## NCU01486, Elongator complex protein 1 in Neurospora crassa

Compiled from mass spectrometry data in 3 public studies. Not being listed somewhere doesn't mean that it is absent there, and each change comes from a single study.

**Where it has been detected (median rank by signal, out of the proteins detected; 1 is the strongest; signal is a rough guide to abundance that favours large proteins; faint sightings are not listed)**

- conidia  no. 1600 of 3600 (1 study)
- mycelium  no. 1700 of 3600 (1 study)
- cultured cells  no. 1700 of 3200 (2 studies, 1100 to 2300)